**Protein composition of the nuclear fraction of human HL-60 leukemia cells over a retinoic acid time course (1 to 265 of 1855)**

HL-60 is a human promyelocytic leukemia cell line that can be pushed toward neutrophil-like granulocytes by all-trans retinoic acid (ATRA), a vitamin A metabolite that activates retinoic acid receptors. Cells were harvested before and at several times up to three days after ATRA treatment. Nuclei were isolated by mild detergent lysis and centrifugation through a sucrose cushion, and their proteins were analysed by mass spectrometry. This page pools all time points into a single picture of what the nuclear fraction contains.

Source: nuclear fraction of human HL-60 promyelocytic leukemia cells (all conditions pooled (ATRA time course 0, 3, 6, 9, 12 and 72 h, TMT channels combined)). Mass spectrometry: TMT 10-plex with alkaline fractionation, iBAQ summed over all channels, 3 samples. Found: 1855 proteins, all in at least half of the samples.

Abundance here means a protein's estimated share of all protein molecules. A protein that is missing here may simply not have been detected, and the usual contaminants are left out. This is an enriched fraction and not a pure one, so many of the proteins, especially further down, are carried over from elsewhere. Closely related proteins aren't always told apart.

| gene | amount (%) | seen in |
| --- | --- | --- |
| H3-3A/H3-5 | 31 | 3/3 |
| H2BC13/H2BC1 | 13 | 3/3 |
| H2AX | 8.3 | 3/3 |
| H4C1 | 6.1 | 3/3 |
| H1-4 | 2.6 | 3/3 |
| HMGA1 | 2.1 | 3/3 |
| H2AC21 | 2.1 | 3/3 |
| H1-5 | 1.3 | 3/3 |
| HMGN2 | 1.2 | 3/3 |
| EEF1A1P5/EEF1A1 | 1.2 | 3/3 |
| MPO | 1 | 3/3 |
| ACTG1/ACTB/ACTA2/… | 0.81 | 3/3 |
| H3C15/H3-4/H3C1 | 0.77 | 3/3 |
| HMGN1 | 0.61 | 3/3 |
| PPIB | 0.49 | 3/3 |
| SUMO2 | 0.45 | 3/3 |
| EEF1G | 0.43 | 3/3 |
| LMNB1 | 0.39 | 3/3 |
| PTMA | 0.38 | 3/3 |
| SERF2 | 0.35 | 3/3 |
| NCL | 0.35 | 3/3 |
| TMA7/TMA7B | 0.34 | 3/3 |
| HNRNPA2B1 | 0.34 | 3/3 |
| EEF1B2 | 0.33 | 3/3 |
| H1-2 | 0.32 | 3/3 |
| HNRNPC | 0.32 | 3/3 |
| NPM1 | 0.25 | 3/3 |
| PPIA | 0.24 | 3/3 |
| APEX1 | 0.21 | 3/3 |
| GAPDH | 0.2 | 3/3 |
| RBMX | 0.19 | 3/3 |
| SFPQ | 0.18 | 3/3 |
| HMGN5 | 0.18 | 3/3 |
| RPL19 | 0.18 | 3/3 |
| RBBP4 | 0.17 | 3/3 |
| LMNB2 | 0.17 | 3/3 |
| LBR | 0.17 | 3/3 |
| UBC | 0.17 | 3/3 |
| PCNA | 0.17 | 3/3 |
| NONO | 0.16 | 3/3 |
| HNRNPK | 0.15 | 3/3 |
| ALDOA | 0.15 | 3/3 |
| HP1BP3 | 0.15 | 3/3 |
| RPS28 | 0.15 | 3/3 |
| RPL8 | 0.14 | 3/3 |
| HNRNPD | 0.14 | 3/3 |
| RPL35 | 0.14 | 3/3 |
| TUBA1B/TUBA1A/TUBA1C/… | 0.13 | 3/3 |
| ENO1 | 0.13 | 3/3 |
| RCC1 | 0.12 | 3/3 |
| MSN | 0.12 | 3/3 |
| P4HB | 0.12 | 3/3 |
| ARPC5 | 0.12 | 3/3 |
| HMGN4 | 0.11 | 3/3 |
| SLC25A5/SLC25A6/SLC25A4 | 0.11 | 3/3 |
| ARHGDIB | 0.11 | 3/3 |
| TRA2B | 0.11 | 3/3 |
| TMSB10 | 0.11 | 3/3 |
| RPL13 | 0.11 | 3/3 |
| YWHAH | 0.11 | 3/3 |
| TRIM28 | 0.11 | 3/3 |
| HSPD1 | 0.11 | 3/3 |
| PARP1 | 0.11 | 3/3 |
| HNRNPM | 0.11 | 3/3 |
| DEK | 0.11 | 3/3 |
| CFL1 | 0.11 | 3/3 |
| EIF5A/EIF5A2/EIF5AL1 | 0.1 | 3/3 |
| RPL6 | 0.1 | 3/3 |
| RPLP0 | 0.091 | 3/3 |
| PRDX1 | 0.091 | 3/3 |
| RAC1/RAC2/RAC3 | 0.09 | 3/3 |
| TAF15 | 0.089 | 3/3 |
| MYH9 | 0.089 | 3/3 |
| HSPA8 | 0.088 | 3/3 |
| HSP90AB1/HSP90AB3P | 0.088 | 3/3 |
| TMPO | 0.086 | 3/3 |
| RALY | 0.086 | 3/3 |
| FEN1 | 0.085 | 3/3 |
| RPL18 | 0.085 | 3/3 |
| MCM7 | 0.085 | 3/3 |
| SRSF2 | 0.083 | 3/3 |
| TFAM | 0.081 | 3/3 |
| EEF1D | 0.081 | 3/3 |
| SNRPD2 | 0.081 | 3/3 |
| MYL12A/MYL12B/MYL9 | 0.08 | 3/3 |
| TPT1 | 0.079 | 3/3 |
| HMGN3 | 0.078 | 3/3 |
| EDF1 | 0.078 | 3/3 |
| PA2G4 | 0.077 | 3/3 |
| IMMT | 0.076 | 3/3 |
| SEC61B | 0.076 | 3/3 |
| H1-10 | 0.075 | 3/3 |
| RPS4X/RPS4Y2 | 0.073 | 3/3 |
| RPL36 | 0.072 | 3/3 |
| RSL1D1 | 0.072 | 3/3 |
| RPL15 | 0.072 | 3/3 |
| RPL13A | 0.072 | 3/3 |
| SEPTIN6 | 0.071 | 2/3 |
| SUPT16H | 0.071 | 3/3 |
| HSPE1 | 0.071 | 3/3 |
| DDX21 | 0.068 | 3/3 |
| CBX3 | 0.068 | 3/3 |
| RPL27 | 0.068 | 3/3 |
| RPL31 | 0.068 | 3/3 |
| COX5A | 0.067 | 3/3 |
| PGK1 | 0.067 | 3/3 |
| MCM5 | 0.066 | 3/3 |
| CALM3/CALM2/CALM1 | 0.065 | 3/3 |
| GTF2I | 0.065 | 3/3 |
| CHMP1B | 0.064 | 3/3 |
| GNG5 | 0.062 | 3/3 |
| PRKDC | 0.062 | 3/3 |
| RPS14 | 0.062 | 3/3 |
| PKM | 0.062 | 3/3 |
| RPS11 | 0.062 | 3/3 |
| SRSF1 | 0.062 | 3/3 |
| RPL10A | 0.061 | 3/3 |
| HNRNPA1/HNRNPA1L2 | 0.06 | 3/3 |
| EZR | 0.06 | 3/3 |
| TOMM5 | 0.06 | 3/3 |
| NPLOC4 | 0.06 | 3/3 |
| SEPTIN2 | 0.059 | 3/3 |
| SRSF7 | 0.058 | 3/3 |
| NIP7 | 0.058 | 3/3 |
| HMGB2 | 0.057 | 3/3 |
| RPS16 | 0.057 | 3/3 |
| DPY30 | 0.057 | 3/3 |
| COTL1 | 0.057 | 3/3 |
| NOP56 | 0.057 | 3/3 |
| CORO1A | 0.056 | 3/3 |
| MT-CO2 | 0.056 | 3/3 |
| TARS1 | 0.056 | 3/3 |
| YY1 | 0.056 | 3/3 |
| RPL18A | 0.056 | 3/3 |
| SRP14 | 0.055 | 3/3 |
| TAGLN2 | 0.055 | 3/3 |
| TRIR | 0.055 | 3/3 |
| SNRPD1 | 0.054 | 3/3 |
| MCM3 | 0.054 | 3/3 |
| RPL35A | 0.054 | 3/3 |
| NOLC1 | 0.053 | 3/3 |
| NARS1 | 0.053 | 3/3 |
| MTA2 | 0.053 | 3/3 |
| CHCHD3 | 0.053 | 3/3 |
| SLC25A3 | 0.052 | 3/3 |
| RPL7A | 0.052 | 3/3 |
| SNRPN/SNRPB | 0.052 | 3/3 |
| SMARCC2 | 0.052 | 3/3 |
| RPS19 | 0.052 | 3/3 |
| RPS3A | 0.052 | 3/3 |
| RPL37 | 0.051 | 3/3 |
| NME2 | 0.051 | 3/3 |
| RPL23 | 0.051 | 3/3 |
| TPI1 | 0.051 | 3/3 |
| RPL26/RPL26L1 | 0.051 | 3/3 |
| HNRNPAB | 0.05 | 3/3 |
| RPS18 | 0.05 | 3/3 |
| ACTR2 | 0.05 | 3/3 |
| SMARCE1 | 0.049 | 3/3 |
| ELANE | 0.049 | 3/3 |
| RAP1B/RAP1BL/RAP1A | 0.049 | 3/3 |
| RPL28 | 0.049 | 3/3 |
| RPS7 | 0.048 | 3/3 |
| SMC3 | 0.047 | 3/3 |
| ALYREF | 0.047 | 3/3 |
| PHB1 | 0.047 | 3/3 |
| SMARCA5 | 0.047 | 3/3 |
| MCM6 | 0.047 | 3/3 |
| TOMM20 | 0.047 | 3/3 |
| RPL3 | 0.046 | 3/3 |
| DDX39B/DDX39A | 0.046 | 3/3 |
| RPS6 | 0.045 | 3/3 |
| NHP2 | 0.044 | 3/3 |
| TCEA1 | 0.044 | 3/3 |
| RPL4 | 0.044 | 3/3 |
| TPM3 | 0.044 | 3/3 |
| HNRNPA3 | 0.043 | 3/3 |
| PARK7 | 0.043 | 3/3 |
| DENR | 0.043 | 3/3 |
| RPN1 | 0.042 | 3/3 |
| UBTF | 0.041 | 3/3 |
| TIMM8B | 0.041 | 3/3 |
| ATF1/CREB1 | 0.041 | 3/3 |
| SAP18 | 0.041 | 3/3 |
| CTSG | 0.041 | 3/3 |
| EEF2 | 0.041 | 3/3 |
| THYN1 | 0.041 | 3/3 |
| DNAJC9 | 0.04 | 3/3 |
| CBX5 | 0.04 | 3/3 |
| PRPF19 | 0.04 | 3/3 |
| RPL30 | 0.04 | 3/3 |
| MDH2 | 0.04 | 3/3 |
| FBL | 0.04 | 3/3 |
| TIMM13 | 0.04 | 3/3 |
| UBE2I | 0.04 | 3/3 |
| PCLAF | 0.039 | 3/3 |
| TXN | 0.039 | 3/3 |
| SRSF6 | 0.039 | 3/3 |
| CALR | 0.038 | 3/3 |
| HDGF | 0.038 | 3/3 |
| STMN1 | 0.038 | 3/3 |
| RPS25 | 0.038 | 3/3 |
| SSBP1 | 0.037 | 3/3 |
| KHDRBS1 | 0.037 | 3/3 |
| CEBPA | 0.037 | 3/3 |
| PSIP1 | 0.037 | 3/3 |
| PHB2 | 0.037 | 3/3 |
| ARGLU1 | 0.037 | 3/3 |
| DNAJC19 | 0.037 | 3/3 |
| RPL21 | 0.037 | 3/3 |
| RFC4 | 0.036 | 3/3 |
| CIRBP | 0.036 | 3/3 |
| SARNP | 0.036 | 3/3 |
| PCBP1 | 0.036 | 3/3 |
| SNRPA | 0.036 | 3/3 |
| DKC1 | 0.036 | 3/3 |
| RPS17 | 0.035 | 3/3 |
| SERBP1 | 0.035 | 3/3 |
| DDOST | 0.035 | 3/3 |
| HNRNPH1 | 0.035 | 3/3 |
| DDX18 | 0.035 | 3/3 |
| SEPTIN11 | 0.035 | 3/3 |
| RUVBL2 | 0.034 | 3/3 |
| BAZ1B | 0.034 | 3/3 |
| FUS | 0.034 | 3/3 |
| DNAJC8 | 0.034 | 3/3 |
| PTPN6 | 0.034 | 3/3 |
| VASP | 0.034 | 3/3 |
| CDK2AP1/CDK2AP2 | 0.034 | 3/3 |
| SNU13 | 0.034 | 3/3 |
| DDX5 | 0.033 | 3/3 |
| TOP2B | 0.033 | 3/3 |
| MCM4 | 0.033 | 3/3 |
| YARS1 | 0.033 | 3/3 |
| ACTR3 | 0.033 | 3/3 |
| RPS2 | 0.033 | 3/3 |
| RPL17 | 0.032 | 3/3 |
| RPL32 | 0.032 | 3/3 |
| RPL23A | 0.032 | 3/3 |
| IKZF1 | 0.032 | 3/3 |
| MAD2L1 | 0.031 | 3/3 |
| SUB1 | 0.031 | 3/3 |
| TMCO1 | 0.031 | 3/3 |
| ARF1/ARF3 | 0.031 | 3/3 |
| PML | 0.031 | 3/3 |
| VDAC1 | 0.031 | 3/3 |
| NUMA1 | 0.03 | 3/3 |
| PACSIN2 | 0.03 | 3/3 |
| UHRF1 | 0.03 | 3/3 |
| RRS1 | 0.03 | 3/3 |
| ANP32A | 0.03 | 3/3 |
| STOM | 0.03 | 3/3 |
| RPS3 | 0.03 | 3/3 |
| MCM2 | 0.029 | 3/3 |
| YWHAZ | 0.029 | 3/3 |
| CTBP2 | 0.029 | 3/3 |
| U2AF1 | 0.029 | 3/3 |
| CCDC12 | 0.029 | 3/3 |
| CHD4 | 0.029 | 3/3 |
| FKBP1A | 0.028 | 3/3 |
| SEPTIN7 | 0.028 | 3/3 |
| MACROH2A1 | 0.028 | 3/3 |
| SMC1A | 0.028 | 3/3 |
| ATP5F1A | 0.028 | 3/3 |
| PDIA3 | 0.028 | 3/3 |

Core histones, linker histones H1.4 and H1.5, and the HMGA1 and HMGN chromatin proteins dominate the top, with lamins B1 and B2 and the inner nuclear membrane protein LBR also high. The fraction is crude: cytoplasmic elongation factors, GAPDH, actin, tubulin and ribosomal proteins are also among the more abundant rows. Myeloperoxidase ranks high because it is a major granule enzyme of promyelocytic cells such as HL-60.